== Gossypium hirsutum LOC107935997, V-type proton ATPase subunit E-like ==

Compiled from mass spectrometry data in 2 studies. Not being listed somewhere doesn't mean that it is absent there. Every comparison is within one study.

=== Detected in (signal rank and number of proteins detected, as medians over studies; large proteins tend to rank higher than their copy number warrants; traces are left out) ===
  mature pollen — rank 230 of 4400 (1 study)
  pollen — rank 350 of 810 (1 study)
  pollen, binucleate microspore stage — rank 990 of 4500 (1 study)